Ubiquitin thioesterase OTU (VIT_19s0090g00380) in Vitis vinifera [A5BK29]

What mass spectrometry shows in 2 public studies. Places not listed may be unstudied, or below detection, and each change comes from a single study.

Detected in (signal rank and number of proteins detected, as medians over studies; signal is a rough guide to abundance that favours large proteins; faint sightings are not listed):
  leaf petiole — no. 2300 of 3900 (1 study)
  leaf petiole (Vitis vinifera with Grapevine red blotch virus) — no. 2400 of 4000 (1 study)

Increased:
  berry mesocarp of Niagara Rosada grapevine | veraison vs pre-veraison | 2.8x (n=3)
  berry mesocarp of Niagara Rosada grapevine | post-veraison vs pre-veraison | 3.7x (n=3)